# LMOD3, Leiomodin-3 in Homo sapiens

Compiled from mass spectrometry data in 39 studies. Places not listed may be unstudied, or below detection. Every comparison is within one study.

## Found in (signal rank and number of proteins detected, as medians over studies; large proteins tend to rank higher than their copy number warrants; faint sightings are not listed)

soleus muscle | no. 590 of 4700 (2 studies, 450 to 740)
skeletal muscle fibers | no. 460 of 2200 (7 studies, 270 to 630)
skeletal muscle | no. 690 of 2100 (15 studies, middle half 560 to 920)
muscle-tendon tissue | no. 900 of 3000 (1 study)
type 1 skeletal muscle fibers | no. 720 of 1900 (1 study)
type 2 skeletal muscle fibers | no. 880 of 1900 (1 study)
heart left ventricle | no. 1900 of 6800 (2 studies, 1300 to 2500)
left ventricle myocardium | no. 1300 of 2800 (1 study)
right atrium | no. 2200 of 5200 (1 study)
interventricular septum | no. 2300 of 5400 (1 study)
heart | no. 2100 of 4200 (1 study)
pancreatic duct-like organoids | no. 2600 of 4200 (1 study)
left ventricle | no. 3300 of 5600 (4 studies, 1700 to 4000)

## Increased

follistatin vs untreated [human embryonic stem cell-derived skeletal muscle myotubes (GENEA016 line) differentiated in culture]: 1.5-fold (n=3)
differentiation day 1 (24 h) vs proliferating myoblasts (day -1) [immortalized human KM155C25 skeletal muscle satellite cells]: 1.7-fold (n=3)
differentiation day 2 (48 h) vs proliferating myoblasts (day -1) [immortalized human KM155C25 skeletal muscle satellite cells]: 3.2-fold (n=3)
differentiation day 3 (72 h) vs proliferating myoblasts (day -1) [immortalized human KM155C25 skeletal muscle satellite cells]: 5.4-fold (n=3)
differentiation day 4 (96 h) vs proliferating myoblasts (day -1) [immortalized human KM155C25 skeletal muscle satellite cells]: 5.8-fold (n=3)
IGF1 supplementation vs none, day 5 of differentiation [primary human myotubes differentiated in culture from skeletal muscle myoblasts in serum-free medium]: 2.2-fold (n=4)
IGF1 supplementation vs none, day 7 of differentiation [primary human myotubes differentiated in culture from skeletal muscle myoblasts in serum-free medium]: 1.8-fold (n=4)
IGF1 supplementation vs none, day 8 of differentiation [primary human myotubes differentiated in culture from skeletal muscle myoblasts in serum-free medium]: 2.4-fold (n=4)
IGF1 supplementation vs none, day 9 of differentiation [primary human myotubes differentiated in culture from skeletal muscle myoblasts in serum-free medium]: 3.1-fold (n=4); this study has 2 more such comparisons

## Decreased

iPSC 201B7 vs parental dermal fibroblasts [human induced pluripotent stem cells 201B7 vs human dermal fibroblasts HDF1388 in culture]: quantified only in Fibroblasts (n=3)